## RpS21 Small ribosomal subunit protein eS21, Drosophila melanogaster [O76927]

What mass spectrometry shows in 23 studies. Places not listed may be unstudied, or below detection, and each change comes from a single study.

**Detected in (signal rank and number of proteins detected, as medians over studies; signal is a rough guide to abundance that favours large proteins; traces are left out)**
- embryo — rank 100 of 1600 (1 study)
- larva — rank 230 of 5100 (2 studies, 140 to 330)
- prepupa — rank 420 of 6900 (1 study)
- whole body — rank 460 of 3100 (3 studies, 280 to 540)
- midgut — rank 410 of 2400 (1 study)
- male accessory gland — rank 380 of 1500 (1 study)
- S2R+ cells — rank 650 of 4200 (1 study)
- testis — rank 870 of 5700 (1 study)
- head — rank 900 of 4600 (4 studies, 420 to 1900)
- preblastoderm embryo extract — rank 720 of 2500 (1 study)
- flight muscle — rank 720 of 2200 (1 study)
- female reproductive tract — rank 670 of 1700 (1 study)
- S2 cells — rank 640 of 1400 (1 study)
- S2 cells (Drosophila melanogaster with Cricket paralysis virus) — rank 690 of 1400 (1 study)

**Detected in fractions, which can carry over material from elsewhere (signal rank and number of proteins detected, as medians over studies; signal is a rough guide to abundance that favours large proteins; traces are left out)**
- S2 cells, lipid droplets — rank 220 of 4100 (1 study)
- ovarian somatic cells, chromatin — rank 150 of 690 (1 study)
- embryo, nucleus — rank 420 of 3600 (1 study)
- Kc167 cells, nucleus — rank 460 of 3600 (1 study)
- L2-4 cells, cytoplasm — rank 470 of 3300 (1 study)
- L2-4 cells, membranes — rank 790 of 3900 (1 study)

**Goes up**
- P. entomophila infection (16 h) vs uninfected, in dissected guts of adult female Drosophila melanogaster: 1.7x (n=5)
- salm knockdown vs wild type, in indirect flight muscles of adult Drosophila melanogaster: 2x (n=2)

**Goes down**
- POLγ exonuclease-deficient mtDNA mutator vs tamas wild-type control, in fat body of third instar Drosophila melanogaster larvae: 1.9x (n=4)
- POLγ exonuclease-deficient mtDNA mutator vs tamas wild-type control, in whole third instar Drosophila melanogaster larvae: 1.6x (n=4)

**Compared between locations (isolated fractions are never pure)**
- jump muscle vs flight muscle, in Drosophila melanogaster: 1.5x higher (n=2)